Reticulon (Rtn1), Cavia porcellus [A0A286XX85]

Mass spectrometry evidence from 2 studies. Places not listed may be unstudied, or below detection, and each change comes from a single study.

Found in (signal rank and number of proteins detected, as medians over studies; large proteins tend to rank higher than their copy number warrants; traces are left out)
- retina  rank 1300 of 6600 (1 study)
- sclera  rank 2100 of 6100 (1 study)
- choroid  rank 3000 of 6700 (1 study)

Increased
- aortic constriction plus isoproterenol heart failure vs sham control, in left ventricle free wall of guinea pig hearts: 1.8× (n=4)